# Homo sapiens AARSD1 Alanyl-tRNA editing protein Aarsd1 (entries 1 to 212 of 636)

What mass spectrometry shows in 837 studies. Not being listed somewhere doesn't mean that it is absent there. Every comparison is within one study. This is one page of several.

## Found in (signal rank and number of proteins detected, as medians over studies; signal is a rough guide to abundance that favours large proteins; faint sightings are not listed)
* IMR-90 cells; #440 of 8500 (1 study)
* EBC-1 cells; #420 of 7100 (1 study)
* sperm; #330 of 2600 (9 studies, middle half 240 to 560)
* Hep3B2.1-7 cells; #970 of 6600 (1 study)
* D283 Med cells; #1200 of 9600 (1 study)
* imBMEP-A cells; #820 of 3500 (1 study)
* CHP-212 cells; #620 of 1900 (1 study)
* medulloblastoma tumor; #1300 of 8300 (1 study)
* iPSC-derived neuronal cells; #1400 of 7600 (1 study)
* RPMI-8226 cells; #1300 of 6200 (2 studies, 1200 to 1300)
* hepatocyte spheroids; #930 of 3100 (1 study)
* medulloblastoma; #1500 of 7700 (2 studies, 1300 to 1700)
* MFM223 and MDA-MB-231 cells; #1400 of 6900 (1 study)
* lymphoma cell lines; #1600 of 9100 (1 study)
* HFFF2 cells; #1400 of 6700 (1 study)
* Ramos cells; #1100 of 4500 (5 studies, 710 to 2000)
* cultured breast cell line; #1400 of 6900 (1 study)
* Panc 10.05 cells; #1300 of 5500 (1 study)
* colon cancer cells; #1400 of 6100 (1 study)
* JHOC-5 cells; #1500 of 6900 (2 studies, 470 to 2500)
* SK-HEP-1 cells; #1100 of 3600 (1 study)
* IGROV1 cells; #1300 of 5200 (1 study)
* SK-N-BE(2) cells; #1500 of 6600 (2 studies)
* iPSC-derived neurons; #1500 of 6800 (6 studies, 670 to 2900)
* MDA-MB-231-LM2 cells; #1400 of 5600 (1 study)
* testis; #1200 of 3900 (2 studies, 1000 to 1300)
* MelJuSo cells; #1600 of 6700 (1 study)
* MOLT-4 cells; #1400 of 5600 (2 studies, 1300 to 1600)
* SU-DIPGXIII cells; #990 of 2600 (1 study)
* Burkitt lymphoma tumor; #1400 of 4900 (1 study)
* SeAx cells; #1200 of 3500 (1 study)
* LNCaP cells; #1500 of 6000 (7 studies, 1400 to 2300)
* LNCaP AI cells; #1600 of 6700 (1 study)
* 1321N1 cells; #2000 of 11000 (1 study)
* H460 cells; #1600 of 6500 (1 study)
* KG-1 cells; #1600 of 6000 (1 study)
* SK-N-BE(2) cells (Homo sapiens with Human alphaherpesvirus 3); #1500 of 5600 (1 study)
* PSN1 cells; #1900 of 8900 (1 study)
* prostate tumor orthograft (Homo sapiens with Mus musculus); #1100 of 3000 (1 study)
* HL-60 cells; #1500 of 5700 (3 studies, 1200 to 1700)
* hematopoietic stem cells; #1200 of 3500 (1 study)
* cancer cell lines; #1700 of 6900 (2 studies)
* prostate cancer cells; #2000 of 9600 (1 study)
* ES-2 cells; #1400 of 4800 (1 study)
* induced neurons; #1600 of 5900 (5 studies, 760 to 2600)
* iPSC-derived retinal pigment epithelium; #1800 of 7600 (1 study)
* LS180 cells; #2200 of 11000 (1 study)
* OV81.2 cells; #1800 of 7200 (1 study)
* hESC-derived organoids; #1800 of 7200 (1 study)
* MO3.13 cells; #1100 of 2600 (2 studies, 790 to 1400)
* skeletal muscle; #1400 of 4200 (5 studies, 1100 to 2300)
* HEL cells; #1600 of 5500 (1 study)
* T47D cells; #1600 of 5700 (4 studies, 1500 to 2600)
* PLB-985 cells; #1600 of 5900 (1 study)
* SNU-423 cells; #1700 of 6600 (1 study)
* synovial membrane; #1800 of 7000 (1 study)
* MCF10A cells; #1900 of 7300 (4 studies, 1500 to 2100)
* B-ALL cells; #940 of 1800 (1 study)
* NALM-6 cells; #2000 of 8100 (1 study)
* articular chondrocytes; #1900 of 7200 (1 study)
* cultured adipocytes; #1700 of 6000 (1 study)
* neuroblastoma cells; #1400 of 3800 (1 study)
* NB1 cells; #2000 of 8300 (2 studies, 1900 to 2200)
* Jurkat cells; #1800 of 6200 (17 studies, middle half 1400 to 2300)
* A2780 cells; #1700 of 6100 (4 studies, 1200 to 3500)
* OVCAR-8 cells; #1800 of 6300 (2 studies, 1700 to 1800)
* lentoid bodies; #2100 of 8700 (1 study)
* pancreatic cancer cells; #1900 of 7000 (2 studies, 1800 to 2000)
* A549 cells (Homo sapiens with Influenza B virus); #1700 of 5300 (1 study)
* T2 cells; #1600 of 4700 (1 study)
* SCaBER cells; #1700 of 5400 (1 study)
* KG-1a cells; #1800 of 6000 (1 study)
* soleus muscle; #1400 of 3600 (1 study)
* mesenchymal stem cells; #1900 of 6900 (2 studies, 1700 to 2100)
* OPM-2 cells; #2100 of 8100 (1 study)
* AML cells; #1800 of 5700 (3 studies, 1500 to 3000)
* hTERT RPE-1 cells; #2000 of 7100 (3 studies, 1500 to 2000)
* LP-1 cells; #2100 of 8100 (1 study)
* GP2d cells; #1900 of 6200 (1 study)
* pancreatic neuroendocrine neoplasm; #2000 of 7000 (1 study)
* renal proximal tubular epithelial cells (Homo sapiens with BK polyomavirus); #2100 of 7500 (1 study)
* induced pluripotent stem cells; #2100 of 7500 (16 studies, middle half 1500 to 2300)
* temporal cortex; #1700 of 4800 (2 studies, 1300 to 2000)
* HT-29 cells; #2100 of 7500 (5 studies, 1300 to 2500)
* differentiated neural progenitor cells; #1900 of 5900 (1 study)
* HaCaT cells; #2200 of 8400 (3 studies, 1600 to 3900)
* SK-N-BE(2)-C cells; #1700 of 4700 (1 study)
* choroid plexus organoids; #1900 of 6300 (1 study)
* EGI-1 cells; #1800 of 5800 (1 study)
* SK-MEL-2 cells; #2000 of 6600 (1 study)
* fibroblasts (Homo sapiens with human cytomegalovirus); #2000 of 6600 (1 study)
* H1299 cells; #2100 of 7300 (3 studies, 1800 to 2600)
* iPSC-derived dopaminergic neurons; #2300 of 8800 (1 study)
* MV4-11 cells; #2000 of 6700 (5 studies, 1700 to 2700)
* SIG-M5 cells; #1900 of 5800 (1 study)
* 293T cells (Homo sapiens with Severe acute respiratory syndrome coronavirus 2); #2200 of 7600 (1 study)
* renal proximal tubular epithelial cells; #2200 of 7500 (1 study)
* type 2 skeletal muscle fibers; #1100 of 1900 (1 study)
* A549 cells (Homo sapiens with Severe acute respiratory syndrome coronavirus 2); #1600 of 4100 (4 studies, 1300 to 1800)
* neural stem cells; #2300 of 8400 (2 studies, 1400 to 3300)
* MOLM-13 cells; #1900 of 5800 (3 studies, 1500 to 2700)
* SET-2 cells; #2000 of 5900 (1 study)
* SK-N-SH cells (Homo sapiens with Severe acute respiratory syndrome coronavirus 2); #1700 of 4600 (1 study)
* iPSC-derived astrocytes (Homo sapiens with JC polyomavirus); #2200 of 7600 (1 study)
* telencephalic organoids; #2000 of 5900 (1 study)
* OCI-Ly1 cells; #2300 of 7900 (1 study)
* 293T cells; #2200 of 7600 (1 study)
* SW620 cells; #2100 of 6700 (4 studies, 1700 to 2500)
* SKOV3-IP1 cells; #2000 of 6300 (1 study)
* LUHMES cells; #1800 of 4700 (2 studies, 1100 to 2400)
* LM2 cells; #2200 of 7400 (1 study)
* AC16 cells (Homo sapiens with Severe acute respiratory syndrome coronavirus 2); #1700 of 4400 (1 study)
* trophectoderm-like cells; #2400 of 8600 (1 study)
* A549-hACE2 cells (Homo sapiens with Severe acute respiratory syndrome coronavirus 2); #2100 of 6700 (1 study)
* A549-hACE2 cells; #2100 of 6700 (1 study)
* NBL-S cells; #1600 of 3900 (1 study)
* H9 embryonic stem cells; #1800 of 4600 (1 study)
* dermal fibroblasts; #2000 of 5700 (6 studies, 1500 to 3400)
* iPSC-derived cortical neurons; #1900 of 5500 (2 studies, 1200 to 2600)
* DU145 cells; #2000 of 6200 (2 studies, 1700 to 2400)
* bone marrow plasma cells; #2000 of 5900 (1 study)
* U251 cells; #2100 of 6600 (2 studies, 2000 to 2300)
* IMR-32 cells; #1500 of 3200 (1 study)
* urothelial cells; #2300 of 7500 (1 study)
* U1 cells (Homo sapiens with Human immunodeficiency virus 1); #2100 of 6400 (1 study)
* A549 cells; #2100 of 6400 (24 studies, middle half 1700 to 2400)
* OVSAHO cells; #1900 of 5000 (1 study)
* NCH82 cells; #1300 of 2600 (1 study)
* MD55A3 cells; #2300 of 7700 (1 study)
* HAP1 cells; #2200 of 7000 (10 studies, middle half 2100 to 2600)
* SKM-1 cells; #2100 of 6000 (1 study)
* HFFF2 cells (Homo sapiens with Human betaherpesvirus 5); #2200 of 6800 (1 study)
* urothelial cells (Homo sapiens with BK polyomavirus); #2300 of 7500 (1 study)
* SH-SY5Y cells; #2300 of 7500 (11 studies, middle half 2200 to 2800)
* dentate gyrus; #1900 of 4900 (1 study)
* Huh7 cells; #2300 of 7500 (8 studies, middle half 1700 to 3200)
* iPSC-derived astrocytes; #2200 of 6900 (3 studies, 2000 to 4500)
* BT-474 cells; #2100 of 5800 (4 studies, 1900 to 2500)
* SUM159PT cells; #2000 of 5600 (5 studies, 1700 to 2800)
* bronchoalveolar lavage fluid; #1800 of 4600 (1 study)
* Ewing sarcoma xenograft tumors (Homo sapiens with Mus musculus); #2000 of 5600 (1 study)
* Kasumi-1 cells; #1900 of 5000 (2 studies, 1800 to 2000)
* HCT116 cells; #2000 of 5600 (28 studies, middle half 1700 to 2300)
* iPSC-derived myoblasts; #2100 of 5700 (1 study)
* SK-OV-3 cells; #1800 of 4400 (4 studies, 720 to 2400)
* RS4;11 cells; #2100 of 5800 (1 study)
* OECM-1 cells; #2200 of 6700 (1 study)
* UM-UC-3 cells; #1800 of 4100 (2 studies, 1400 to 2100)
* iPSC-derived cardiac cells; #2300 of 6800 (1 study)
* JeKo-1 cells; #2000 of 5500 (1 study)
* bone marrow reticulocytes; #1200 of 1700 (1 study)
* iPSC-derived cardiomyocytes; #2200 of 6200 (5 studies, 1600 to 4200)
* prefrontal cortex; #2600 of 8500 (1 study)
* interventricular septum; #2000 of 5400 (1 study)
* RKO cells; #2100 of 5600 (8 studies, middle half 1600 to 2700)
* BJ-5ta cells; #2200 of 6400 (1 study)
* iPS cells; #2400 of 7100 (2 studies, 2300 to 2400)
* exocrine pancreas; #2100 of 5800 (2 studies, 1600 to 2700)
* mammary xenograft tumor (Homo sapiens with Mus musculus); #2500 of 8100 (1 study)
* stem cell-derived islets; #1900 of 4700 (1 study)
* LS174T cells; #1900 of 4700 (2 studies, 1500 to 2300)
* OCI-AML5 cells; #2200 of 5900 (1 study)
* embryonic stem cells; #2400 of 7200 (5 studies, 1900 to 3300)
* K562 cells; #2200 of 6000 (22 studies, middle half 1800 to 2600)
* SK-MEL-28 cells; #2900 of 11000 (1 study)
* glioma stem cells; #2600 of 8500 (2 studies, 2200 to 3000)
* entorhinal cortex; #2000 of 4800 (1 study)
* HUVEC; #2300 of 6500 (5 studies, 2000 to 4000)
* QBI-293 cells; #2400 of 7000 (1 study)
* pluripotent stem cell-derived neurons; #1800 of 4100 (1 study)
* A1847 cells; #1900 of 4400 (1 study)
* colon organoids; #2500 of 7500 (1 study)
* midbrain organoids; #1900 of 4400 (2 studies, 1300 to 2400)
* MM.1S cells; #2100 of 5600 (8 studies, middle half 1900 to 2700)
* iPSC-derived cardiomyocyte differentiation culture; #1900 of 4400 (1 study)
* SD-1 cells; #2200 of 5700 (1 study)
* T24 cells; #2200 of 5700 (3 studies, 1500 to 3000)
* ovarian clear cell carcinoma cells; #2300 of 6100 (1 study)
* CA1 region of hippocampus; #2100 of 5300 (1 study)
* double-positive cells; #2200 of 5800 (1 study)
* Ishikawa cells; #2100 of 5400 (2 studies, 2000 to 2300)
* semen; #1200 of 1800 (1 study)
* cultured cancer cells; #2600 of 8300 (1 study)
* vertebra bone marrow; #2100 of 5400 (1 study)
* SW48 cells; #1700 of 3400 (1 study)
* brain microvascular endothelial cells; #2000 of 4900 (5 studies, 1600 to 3900)
* VCaP cells; #2300 of 6300 (2 studies, 2100 to 2500)
* skeletal muscle fibers; #1500 of 2700 (2 studies, 1100 to 1900)
* TIG-3 cells; #2400 of 6700 (1 study)
* SW480 and SW620 cells; #1800 of 3700 (1 study)
* bone marrow mesenchymal stem cells; #1800 of 4000 (1 study)
* SW1990 cells; #2500 of 7000 (1 study)
* lung adenocarcinoma cells; #2500 of 7100 (2 studies, 2100 to 2800)
* UPMD2 cells; #1700 of 3200 (1 study)
* Flp-In 293 cells; #2600 of 7700 (1 study)
* cardiac microtissue; #1700 of 3300 (1 study)
* UT-7 cells; #2300 of 5900 (1 study)
* A549-ACE2 cells (Homo sapiens with Severe acute respiratory syndrome-related coronavirus); #2200 of 5700 (1 study)
* U937 cells; #2300 of 5800 (5 studies, 1900 to 2700)
* NIH:OVCAR-3 cells; #2100 of 4900 (1 study)
* white matter; #2200 of 5200 (2 studies, 2000 to 2300)
* SW1463 cells; #2800 of 8600 (1 study)
* MNT-1 cells; #2300 of 5800 (2 studies, 1700 to 2800)
* neurons; #2300 of 5800 (1 study)
* tonsil; #2100 of 5000 (1 study)
* U2OS cells; #2200 of 5200 (18 studies, middle half 1600 to 2800)
* Caki-2 cells; #1700 of 3300 (1 study)
* neural progenitor cells; #2600 of 7300 (3 studies, 2400 to 4800)
* HFF-1 cells; #2500 of 7200 (2 studies, 1800 to 3300)
* umbilical vein endothelial cells; #2300 of 5900 (3 studies, 1400 to 2900)
* SK-MEL-147 cells; #2700 of 8000 (1 study)
* RC-K8 cells; #2700 of 7800 (1 study)